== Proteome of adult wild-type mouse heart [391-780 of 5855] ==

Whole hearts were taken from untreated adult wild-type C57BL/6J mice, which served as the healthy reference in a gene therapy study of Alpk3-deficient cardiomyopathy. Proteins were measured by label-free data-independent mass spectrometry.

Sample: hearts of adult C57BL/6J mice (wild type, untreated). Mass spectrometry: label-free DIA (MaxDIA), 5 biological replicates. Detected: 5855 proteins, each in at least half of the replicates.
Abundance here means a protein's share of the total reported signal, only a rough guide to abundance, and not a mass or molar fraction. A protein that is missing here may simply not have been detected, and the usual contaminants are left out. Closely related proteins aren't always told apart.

Hmgb1 – High mobility group protein B1: 0.024%
Ndufb7 – NADH dehydrogenase [ubiquinone] 1 beta subcomplex subunit 7: 0.024%
Opa3 – Optic atrophy 3 protein homolog: 0.023%
Gstz1 – Maleylacetoacetate isomerase: 0.023%
Col6a2 – Collagen alpha-2(VI) chain: 0.023%
Serpina1e – Alpha-1-antitrypsin 1-5: 0.023%
Ehd2 – EH domain-containing protein 2: 0.023%
Slc25a20 – Mitochondrial carnitine/acylcarnitine carrier protein: 0.023%
Hibadh – 3-hydroxyisobutyrate dehydrogenase, mitochondrial: 0.023%
Ugp2 – UTP--glucose-1-phosphate uridylyltransferase: 0.023%
Ubap2l – Ubiquitin-associated protein 2-like: 0.023%
Ces1c – Carboxylesterase 1C: 0.022%
Rpl10/Rpl10l – Large ribosomal subunit protein uL16: 0.022%
Flad1 – FAD synthase: 0.022%
Usp4 – Ubiquitin carboxyl-terminal hydrolase 4: 0.022%
Lmna – Prelamin-A/C: 0.022%
Col6a3 – Collagen alpha-3(VI) chain: 0.022%
Rps20 – Small ribosomal subunit protein uS10: 0.022%
H1-0 – Histone H1.0: 0.022%
Rnaseh2a – Ribonuclease H2 subunit A: 0.022%
Col1a2 – Collagen alpha-2(I) chain: 0.022%
Pcca – Propionyl-CoA carboxylase alpha chain, mitochondrial: 0.022%
Nadk2 – NAD kinase 2, mitochondrial: 0.022%
Cfb – Complement factor B: 0.022%
Ptgs1 – Prostaglandin G/H synthase 1: 0.022%
Lcat – Phosphatidylcholine-sterol acyltransferase: 0.022%
Aifm1 – Apoptosis-inducing factor 1, mitochondrial: 0.021%
Babam1 – BRISC and BRCA1-A complex member 1: 0.021%
Trappc10 – Trafficking protein particle complex subunit 10: 0.021%
Cdh13 – Cadherin-13: 0.021%
Stat5b – Signal transducer and activator of transcription 5B: 0.021%
Ogdhl – oxoglutarate dehydrogenase (succinyl-transferring): 0.021%
Apobec2 – C->U-editing enzyme APOBEC-2: 0.021%
Mccc1 – Methylcrotonoyl-CoA carboxylase subunit alpha, mitochondrial: 0.021%
Pccb – Propionyl-CoA carboxylase beta chain, mitochondrial: 0.021%
Cog4 – Conserved oligomeric Golgi complex subunit 4: 0.021%
Fry – Protein furry homolog: 0.021%
Hk2 – Hexokinase-2: 0.021%
Skt – Sickle tail protein: 0.021%
Osbpl11 – Oxysterol-binding protein-related protein 11: 0.021%
Nid1 – Nidogen-1: 0.02%
Slc43a1 – Large neutral amino acids transporter small subunit 3: 0.02%
Eef1a1 – Elongation factor 1-alpha 1: 0.02%
Ppa2 – Inorganic pyrophosphatase 2, mitochondrial: 0.02%
Tmem143 – Transmembrane protein 143: 0.02%
Hspb7 – Heat shock protein beta-7: 0.02%
Mia3 – Transport and Golgi organization protein 1 homolog: 0.02%
Ube2n – Ubiquitin-conjugating enzyme E2 N: 0.02%
Crybg3 – Beta-gamma crystallin domain containing 3: 0.02%
Spr – Sepiapterin reductase: 0.02%
Arhgdia – Rho GDP-dissociation inhibitor 1: 0.02%
Cps1 – Carbamoyl-phosphate synthase [ammonia], mitochondrial: 0.02%
Pzp – Pregnancy zone protein: 0.019%
Eif3h – Eukaryotic translation initiation factor 3 subunit H: 0.019%
Adprhl1 – ADP-ribosylhydrolase like 1: 0.019%
Eci2 – Enoyl-CoA delta isomerase 2: 0.019%
Fn1 – Fibronectin: 0.019%
Mgst3 – Glutathione S-transferase 3, mitochondrial: 0.019%
Agfg1 – Arf-GAP domain and FG repeat-containing protein 1: 0.019%
Vapb – Vesicle-associated membrane protein-associated protein B: 0.019%
Neurl2 – Neuralized-like protein 2: 0.019%
Abcb6 – ATP-binding cassette sub-family B member 6: 0.019%
Mtco1 – Cytochrome c oxidase subunit 1: 0.019%
Mtnd4 – NADH-ubiquinone oxidoreductase chain 4: 0.019%
Pck2 – Phosphoenolpyruvate carboxykinase [GTP], mitochondrial: 0.019%
Rufy1 – RUN and FYVE domain-containing protein 1: 0.019%
Popdc1 – Popeye domain-containing protein 1: 0.019%
Serpinb9 – Leukocyte elastase inhibitor: 0.018%
Pkp2 – Plakophilin-2: 0.018%
Gm20441 – glutathione transferase: 0.018%
Mt-Cyb – Cytochrome b: 0.018%
Gsto1 – Glutathione S-transferase omega-1: 0.018%
Gart – Trifunctional purine biosynthetic protein adenosine-3: 0.018%
Ftl1 – Ferritin light chain 1: 0.018%
Ddt – D-dopachrome decarboxylase: 0.018%
Jup – Junction plakoglobin: 0.018%
Cavin2 – Caveolae-associated protein 2: 0.018%
Anxa2 – Annexin A2: 0.018%
Mif – Macrophage migration inhibitory factor: 0.018%
Lrpprc – Leucine-rich PPR motif-containing protein, mitochondrial: 0.018%
Phyh – Phytanoyl-CoA dioxygenase, peroxisomal: 0.018%
Gpd1 – Glycerol-3-phosphate dehydrogenase [NAD(+)], cytoplasmic: 0.018%
Hsp90aa1 – Heat shock protein HSP 90-alpha: 0.018%
Ehd1 – EH domain-containing protein 1: 0.018%
Ppp2r1a – Serine/threonine-protein phosphatase 2A 65 kDa regulatory subunit A alpha isoform: 0.018%
Lmo7 – LIM domain only 7: 0.018%
Dcn – Decorin: 0.017%
Rpl17 – Large ribosomal subunit protein uL22: 0.017%
Pacsin1 – Protein kinase C and casein kinase substrate in neurons protein 1: 0.017%
Ppm1k – Protein phosphatase Mn(2+)-dependent 1K: 0.017%
Ckb – Creatine kinase B-type: 0.017%
Bcat2 – Branched-chain-amino-acid aminotransferase, mitochondrial: 0.017%
Acyp2 – Acylphosphatase-2: 0.017%
Calm3/Calm2/Calm1 – Calmodulin-3: 0.017%
Ran – GTP-binding nuclear protein Ran: 0.017%
Dbt – Lipoamide acyltransferase component of branched-chain alpha-keto acid dehydrogenase complex, mitochondrial: 0.017%
Cmbl – Carboxymethylenebutenolidase homolog: 0.017%
Cyb5a – Cytochrome b5: 0.017%
Lamb2 – Laminin subunit beta-2: 0.017%
Ube2l3 – Ubiquitin-conjugating enzyme E2 L3: 0.017%
Suclg2 – Succinate--CoA ligase [GDP-forming] subunit beta, mitochondrial: 0.017%
Ak2 – Adenylate kinase 2, mitochondrial: 0.017%
Opa1 – Dynamin-like GTPase OPA1, mitochondrial: 0.017%
Fkbp1a – Peptidyl-prolyl cis-trans isomerase FKBP1A: 0.017%
H1-4 – Histone H1.4: 0.016%
Acaca – Acetyl-CoA carboxylase 1: 0.016%
Prdx4 – Peroxiredoxin-4: 0.016%
Eno2 – Gamma-enolase: 0.016%
Micos13 – MICOS complex subunit MIC13: 0.016%
Hk1 – Hexokinase-1: 0.016%
Mtch2 – Mitochondrial carrier homolog 2: 0.016%
Msn – Moesin: 0.016%
Emilin1 – EMILIN-1: 0.016%
Api5 – Apoptosis inhibitor 5: 0.016%
Relch – RAB11-binding protein RELCH: 0.016%
Pnpo – Pyridoxine-5'-phosphate oxidase: 0.016%
Nup85 – Nuclear pore complex protein Nup85: 0.016%
P4hb – Protein disulfide-isomerase: 0.016%
Capzb – F-actin-capping protein subunit beta: 0.016%
Stat3 – Signal transducer and activator of transcription 3: 0.016%
Tcap – Telethonin: 0.016%
Mrps18a – Large ribosomal subunit protein mL66: 0.016%
Sorbs1 – Sorbin and SH3 domain containing 1: 0.016%
Hsdl2 – Hydroxysteroid dehydrogenase-like protein 2: 0.016%
Rps6ka3 – Ribosomal protein S6 kinase alpha-3: 0.016%
Pgam1 – Phosphoglycerate mutase 1: 0.015%
Mtnd1 – NADH-ubiquinone oxidoreductase chain 1: 0.015%
Nsfl1c – NSFL1 cofactor p47: 0.015%
Lonp1 – Lon protease homolog, mitochondrial: 0.015%
Nbas – Neuroblastoma amplified sequence: 0.015%
Ak3 – GTP:AMP phosphotransferase AK3, mitochondrial: 0.015%
Pip4k2c – Phosphatidylinositol 5-phosphate 4-kinase type-2 gamma: 0.015%
Cavin4 – Caveolae-associated protein 4: 0.015%
Rap1a – Ras-related protein Rap-1A: 0.015%
Atp5if1 – ATPase inhibitor, mitochondrial: 0.015%
Rpsa – Small ribosomal subunit protein uS2: 0.015%
Mapre1 – Microtubule-associated protein RP/EB family member 1: 0.015%
Oat – Ornithine aminotransferase, mitochondrial: 0.015%
Acadsb – Short/branched chain specific acyl-CoA dehydrogenase, mitochondrial: 0.015%
Pdia3 – Protein disulfide-isomerase A3: 0.015%
Sema4b – Semaphorin-4B: 0.015%
Lsm7 – U6 snRNA-associated Sm-like protein LSm7: 0.015%
Rpl3 – Large ribosomal subunit protein uL3: 0.014%
Lum – Lumican: 0.014%
Scrib – Protein scribble homolog: 0.014%
Ywhaq – 14-3-3 protein theta: 0.014%
Naxe – NAD(P)H-hydrate epimerase: 0.014%
Nup37 – Nucleoporin Nup37: 0.014%
Txn2 – Thioredoxin, mitochondrial: 0.014%
Cfl2 – Cofilin-2: 0.014%
Cdh2 – Cadherin-2: 0.014%
Rab7a – Ras-related protein Rab-7a: 0.014%
Vat1l – Synaptic vesicle membrane protein VAT-1 homolog-like: 0.014%
Gdi2 – Rab GDP dissociation inhibitor beta: 0.014%
Phpt1 – 14 kDa phosphohistidine phosphatase: 0.014%
Apoa4 – Apolipoprotein A-IV: 0.014%
Esd – S-formylglutathione hydrolase: 0.014%
Hnrnpk – Heterogeneous nuclear ribonucleoprotein K: 0.014%
Eef1d – Elongation factor 1-delta: 0.014%
Steap4 – Metalloreductase STEAP4: 0.014%
Cul2 – Cullin-2: 0.014%
Hspa12a – Heat shock 70 kDa protein 12A: 0.014%
Plin4 – Perilipin-4: 0.014%
Clybl – Citramalyl-CoA lyase, mitochondrial: 0.014%
Naca – Nascent polypeptide-associated complex subunit alpha, muscle-specific form: 0.013%
Rpl15 – Large ribosomal subunit protein eL15: 0.013%
Cct6a – T-complex protein 1 subunit zeta: 0.013%
Golga5 – Golgin subfamily A member 5: 0.013%
Mug1 – Murinoglobulin-1: 0.013%
Exoc3l1 – Exocyst complex component 3-like protein: 0.013%
Scp2 – Sterol carrier protein 2: 0.013%
Grhpr – Glyoxylate reductase/hydroxypyruvate reductase: 0.013%
Letm1 – Mitochondrial proton/calcium exchanger protein: 0.013%
Tagln – Transgelin: 0.013%
Mccc2 – Methylcrotonoyl-CoA carboxylase beta chain, mitochondrial: 0.013%
Rab1a – Ras-related protein Rab-1A: 0.013%
Fahd1 – Oxaloacetate tautomerase FAHD1, mitochondrial: 0.013%
Eif4g1 – Eukaryotic translation initiation factor 4 gamma 1: 0.013%
Rab3gap1 – Rab3 GTPase-activating protein catalytic subunit: 0.013%
Pdia6 – Protein disulfide-isomerase A6: 0.013%
Ehd4 – EH domain-containing protein 4: 0.013%
Ubtf – Nucleolar transcription factor 1: 0.013%
C3 – Complement C3: 0.013%
Hsph1 – Heat shock protein 105 kDa: 0.013%
Cat – Catalase: 0.013%
Adss1 – Adenylosuccinate synthetase isozyme 1: 0.013%
Itgav – Integrin alpha-V: 0.013%
Calr – Calreticulin: 0.013%
Abca8b – ABC-type organic anion transporter ABCA8B: 0.012%
Igkc – Immunoglobulin kappa constant: 0.012%
Vars1 – Valine--tRNA ligase: 0.012%
Fastkd2 – FAST kinase domain-containing protein 2, mitochondrial: 0.012%
Nudt12 – NAD-capped RNA hydrolase NUDT12: 0.012%
Serpinc1 – Antithrombin-III: 0.012%
Akr1b10 – aldose reductase: 0.012%
Asah1 – Acid ceramidase: 0.012%
Adh5 – Alcohol dehydrogenase class-3: 0.012%
Coq10a – Coenzyme Q-binding protein COQ10 homolog B, mitochondrial: 0.012%
Ptgr2 – Prostaglandin reductase 2: 0.012%
Rps16 – Small ribosomal subunit protein uS9: 0.012%
Nampt – Nicotinamide phosphoribosyltransferase: 0.012%
Ablim1 – Actin-binding LIM protein 1: 0.012%
Bckdha – 2-oxoisovalerate dehydrogenase subunit alpha, mitochondrial: 0.012%
Agl – Glycogen debranching enzyme: 0.012%
Grpel1 – GrpE protein homolog 1, mitochondrial: 0.012%
Adk – Adenosine kinase: 0.012%
Itgb1 – Integrin beta-1: 0.012%
Eef1g – Elongation factor 1-gamma: 0.012%
Lekr1 – Leucine, glutamate and lysine rich 1: 0.012%
Pgp – Glycerol-3-phosphate phosphatase: 0.012%
Hsdl1 – Inactive hydroxysteroid dehydrogenase-like protein 1: 0.012%
Gnas – Guanine nucleotide-binding protein G(s) subunit alpha isoforms XLas: 0.012%
Gtf3c4 – General transcription factor 3C polypeptide 4: 0.012%
Akr7a2 – Aflatoxin B1 aldehyde reductase member 2: 0.012%
Timm13 – Mitochondrial import inner membrane translocase subunit Tim13: 0.012%
Gas6 – Growth arrest-specific protein 6: 0.012%
Kng1 – Kininogen-1: 0.012%
Aldh1l1 – Cytosolic 10-formyltetrahydrofolate dehydrogenase: 0.012%
Serpinh1 – Serpin H1: 0.011%
Dsc2 – Desmocollin-2: 0.011%
Anks1a – Ankyrin repeat and SAM domain-containing protein 1A: 0.011%
Uso1 – General vesicular transport factor p115: 0.011%
Rpl8 – Large ribosomal subunit protein uL2: 0.011%
Reep6 – Receptor expression-enhancing protein 6: 0.011%
Mvb12b – Multivesicular body subunit 12B: 0.011%
Nceh1 – Neutral cholesterol ester hydrolase 1: 0.011%
Maged2 – Melanoma-associated antigen D1: 0.011%
Aqr – RNA helicase aquarius: 0.011%
Wdr1 – WD repeat-containing protein 1: 0.011%
Dnah10 – Dynein, axonemal, heavy chain 10: 0.011%
Pik3r1 – Phosphatidylinositol 3-kinase regulatory subunit alpha: 0.011%
Bag3 – BAG family molecular chaperone regulator 3: 0.011%
Lamb1 – Laminin subunit beta-1: 0.011%
Rps19 – Small ribosomal subunit protein eS19: 0.011%
Thumpd3 – tRNA (guanine(6)-N(2))-methyltransferase THUMP3: 0.011%
Mpi – Mannose-6-phosphate isomerase: 0.011%
Mogs – Mannosyl-oligosaccharide glucosidase: 0.011%
Canx – Calnexin: 0.011%
Gja1 – Gap junction alpha-1 protein: 0.011%
Hbb-y – Hemoglobin subunit epsilon-Y2: 0.011%
Art3 – Ecto-ADP-ribosyltransferase 3: 0.011%
Rock1 – Rho-associated protein kinase 1: 0.011%
Smpx – Small muscular protein: 0.011%
Rps13 – Small ribosomal subunit protein uS15: 0.011%
Sirt5 – NAD-dependent protein deacylase sirtuin-5, mitochondrial: 0.011%
Parp1 – Poly [ADP-ribose] polymerase 1: 0.011%
Idh1 – Isocitrate dehydrogenase [NADP] cytoplasmic: 0.011%
Rpl31 – Large ribosomal subunit protein eL31: 0.011%
Abhd11 – sn-1-specific diacylglycerol lipase ABHD11: 0.011%
Glud1 – Glutamate dehydrogenase 1, mitochondrial: 0.011%
Adipoq – Adiponectin: 0.011%
Naa25 – N-alpha-acetyltransferase 25, NatB auxiliary subunit: 0.011%
Pdk2 – [Pyruvate dehydrogenase (acetyl-transferring)] kinase isozyme 2, mitochondrial: 0.011%
H2az2/H2az1 – Histone H2A.V: 0.011%
Hhatl – Protein-cysteine N-palmitoyltransferase HHAT-like protein: 0.01%
Hsd17b8 – (3R)-3-hydroxyacyl-CoA dehydrogenase: 0.01%
Aqp1 – Aquaporin-1: 0.01%
Psmc3 – 26S proteasome regulatory subunit 6A: 0.01%
Rab1b – Ras-related protein Rab-1B: 0.01%
Prkar1a – cAMP-dependent protein kinase type I-alpha regulatory subunit: 0.01%
Ces1d – Carboxylesterase 1D: 0.01%
Fxr1 – RNA-binding protein FXR1: 0.01%
Cacna1c – Voltage-dependent L-type calcium channel subunit alpha-1C: 0.01%
Uba1 – Ubiquitin-like modifier-activating enzyme 1: 0.01%
Aox1 – Aldehyde oxidase 1: 0.01%
Eps15 – Epidermal growth factor receptor substrate 15: 0.01%
Rps7 – Small ribosomal subunit protein eS7: 0.01%
Nutf2 – Nuclear transport factor 2: 0.01%
Ywhab – 14-3-3 protein beta/alpha: 0.01%
Pyroxd1 – Pyridine nucleotide-disulfide oxidoreductase domain-containing protein 1: 0.01%
Rps3a – Small ribosomal subunit protein eS1: 0.01%
Eif4a1 – Eukaryotic initiation factor 4A-I: 0.01%
Fubp1 – Far upstream element-binding protein 1: 0.01%
Plpbp – Pyridoxal phosphate homeostasis protein: 0.01%
Hnrnpa3 – Heterogeneous nuclear ribonucleoprotein A3: 0.01%
Gm49804 – diphosphoinositol-polyphosphate diphosphatase: 0.01%
Mrpl49 – Large ribosomal subunit protein mL49: 0.01%
Arf5 – ADP-ribosylation factor 5: 0.0099%
Plekhh2 – Pleckstrin homology domain-containing family H member 2: 0.0099%
Dnm1l – Dynamin-1-like protein: 0.0099%
Blvrb – Flavin reductase (NADPH): 0.0099%
Glod4 – Glyoxalase domain-containing protein 4: 0.0099%
Spag9 – C-Jun-amino-terminal kinase-interacting protein 4: 0.0098%
Dstn – Destrin: 0.0098%
Fryl – FRY like transcription coactivator: 0.0098%
Rps4x – Small ribosomal subunit protein eS4: 0.0098%
Rpl18 – Large ribosomal subunit protein eL18: 0.0098%
Gnb2 – Guanine nucleotide-binding protein G(I)/G(S)/G(T) subunit beta-2: 0.0098%
Iars2 – Isoleucine--tRNA ligase, mitochondrial: 0.0098%
Dpyd – Dihydropyrimidine dehydrogenase [NADP(+)]: 0.0097%
Map3k4 – Mitogen-activated protein kinase kinase kinase 4: 0.0097%
Pgls – 6-phosphogluconolactonase: 0.0096%
Clic4 – Chloride intracellular channel protein 4: 0.0096%
Gna12 – Guanine nucleotide-binding protein subunit alpha-12: 0.0096%
Rab11b/Rab11a – Ras-related protein Rab-11B: 0.0096%
Psme1 – Proteasome activator complex subunit 1: 0.0096%
Hspb2 – Heat shock protein beta-2: 0.0095%
Rpl14 – Large ribosomal subunit protein eL14: 0.0095%
Dek – Protein DEK: 0.0094%
Actn4 – Alpha-actinin-4: 0.0094%
Fkbp3 – Peptidyl-prolyl cis-trans isomerase FKBP3: 0.0094%
Ndufaf4 – NADH dehydrogenase [ubiquinone] 1 alpha subcomplex assembly factor 4: 0.0094%
Orc1 – Origin recognition complex subunit 1: 0.0094%
Cltc – Clathrin heavy chain 1: 0.0093%
Rps2 – Small ribosomal subunit protein uS5: 0.0093%
Mmrn1 – Multimerin-1: 0.0093%
Ppp2r5e – Serine/threonine-protein phosphatase 2A 56 kDa regulatory subunit epsilon isoform: 0.0093%
Jph2 – Junctophilin-2: 0.0093%
Htatsf1 – 17S U2 SnRNP complex component HTATSF1: 0.0093%
Rps8 – Small ribosomal subunit protein eS8: 0.0093%
Mrpl12 – Large ribosomal subunit protein bL12m: 0.0093%
Rps3 – Small ribosomal subunit protein uS3: 0.0092%
Tomm20 – Mitochondrial import receptor subunit TOM20 homolog: 0.0092%
Dpysl2 – Dihydropyrimidinase-related protein 2: 0.0092%
Echdc3 – Enoyl-CoA hydratase domain-containing protein 3, mitochondrial: 0.0092%
Synpo2 – Synaptopodin-2: 0.0091%
Tuba8 – Tubulin alpha-8 chain: 0.0091%
Pcm1 – Pericentriolar material 1 protein: 0.0091%
Psma5 – Proteasome subunit alpha type-5: 0.009%
Nt5c3a – Cytosolic 5'-nucleotidase 3A: 0.009%
Lypla1 – Acyl-protein thioesterase 1: 0.009%
Aldh5a1 – Succinate-semialdehyde dehydrogenase, mitochondrial: 0.009%
Syne1 – Nesprin-1: 0.009%
Mix23 – Protein MIX23: 0.009%
Bphl – Serine hydrolase BPHL: 0.009%
Tubb5 – Tubulin beta-5 chain: 0.0089%
Apob – Apolipoprotein B-100: 0.0089%
Twnk – Twinkle mtDNA helicase: 0.0089%
Snrnp40 – U5 small nuclear ribonucleoprotein 40 kDa protein: 0.0088%
Hdhd2 – Haloacid dehalogenase-like hydrolase domain-containing protein 2: 0.0088%
Rps18 – Small ribosomal subunit protein uS13: 0.0088%
Palld – Palladin: 0.0088%
Sar1b – Small COPII coat GTPase SAR1B: 0.0088%
Eif2s3x – Eukaryotic translation initiation factor 2 subunit 3, X-linked: 0.0088%
Mcee – Methylmalonyl-CoA epimerase, mitochondrial: 0.0088%
Emilin2 – EMILIN-2: 0.0088%
Plin3 – Perilipin-3: 0.0087%
Ethe1 – Persulfide dioxygenase ETHE1, mitochondrial: 0.0087%
Bcl2l13 – Bcl-2-like protein 13: 0.0087%
Zfhx3 – Zinc finger homeobox protein 3: 0.0087%
Col4a2 – Collagen alpha-2(IV) chain: 0.0087%
Timm44 – Mitochondrial import inner membrane translocase subunit TIM44: 0.0087%
Fbl – rRNA 2'-O-methyltransferase fibrillarin: 0.0087%
Psma6 – Proteasome subunit alpha type-6: 0.0086%
Wdr13 – WD repeat-containing protein 13: 0.0086%
Ca1 – Carbonic anhydrase 1: 0.0086%
Cct2 – T-complex protein 1 subunit beta: 0.0086%
Dag1 – Dystroglycan 1: 0.0085%
Afg3l2 – Mitochondrial inner membrane m-AAA protease component AFG3L2: 0.0084%
Cbr4 – 3-oxoacyl-[acyl-carrier-protein] reductase: 0.0084%
Ubl4a – Ubiquitin-like protein 4A: 0.0084%
Acox3 – Peroxisomal acyl-coenzyme A oxidase 3: 0.0084%
Slirp – SRA stem-loop-interacting RNA-binding protein, mitochondrial: 0.0083%
Ago2 – Protein argonaute-2: 0.0083%
Ctnna1 – Catenin alpha-1: 0.0083%
Arf1/Arf3 – ADP-ribosylation factor 1: 0.0083%
Serpina6 – Corticosteroid-binding globulin: 0.0083%
Gna13 – Guanine nucleotide-binding protein subunit alpha-13: 0.0082%
Gc – Vitamin D-binding protein: 0.0082%
Me3 – NADP-dependent malic enzyme, mitochondrial: 0.0082%
Myl12a – Myosin, light chain 12A, regulatory, non-sarcomeric: 0.0082%
Hspb8 – Heat shock protein beta-8: 0.0081%
Serpinb6 – Serpin B6: 0.0081%
Eps15l1 – Epidermal growth factor receptor substrate 15-like 1: 0.0081%
Coq7 – NADPH-dependent 3-demethoxyubiquinone 3-hydroxylase, mitochondrial: 0.0081%
Gnai2 – Guanine nucleotide-binding protein G(i) subunit alpha-2: 0.0081%
Acaa1a/Acaa1b – 3-ketoacyl-CoA thiolase A, peroxisomal: 0.0081%
Fabp5 – Fatty acid-binding protein 5: 0.008%
Rps25 – Small ribosomal subunit protein eS25: 0.008%
Stip1 – Stress-induced-phosphoprotein 1: 0.008%
Nit2 – Omega-amidase NIT2: 0.008%
Sgcg – Gamma-sarcoglycan: 0.008%
Igkv6-23 – Immunoglobulin kappa variable 6-23: 0.008%
Rps26 – Small ribosomal subunit protein eS26: 0.008%
Rps14 – Small ribosomal subunit protein uS11: 0.0079%
Orm1 – Alpha-1-acid glycoprotein 1: 0.0079%
Csad – Cysteine sulfinic acid decarboxylase: 0.0079%
Otub1 – Ubiquitin thioesterase OTUB1: 0.0079%
Myh10 – Myosin-10: 0.0078%
Mtm1 – Myotubularin: 0.0078%
Rab10 – Ras-related protein Rab-10: 0.0078%
Col4a1 – Collagen alpha-1(IV) chain: 0.0078%
Abraxas2 – BRISC complex subunit Abraxas 2: 0.0078%
Rps9 – Small ribosomal subunit protein uS4: 0.0078%
Cox20 – Cytochrome c oxidase assembly protein COX20, mitochondrial: 0.0078%
FAM120A – Constitutive coactivator of PPAR-gamma-like protein 1: 0.0077%
Reps1 – RalBP1-associated Eps domain-containing protein 1: 0.0077%
Hectd1 – E3 ubiquitin-protein ligase HECTD1: 0.0077%
Snx1 – Sorting nexin-1: 0.0077%
Tsfm – Elongation factor Ts, mitochondrial: 0.0077%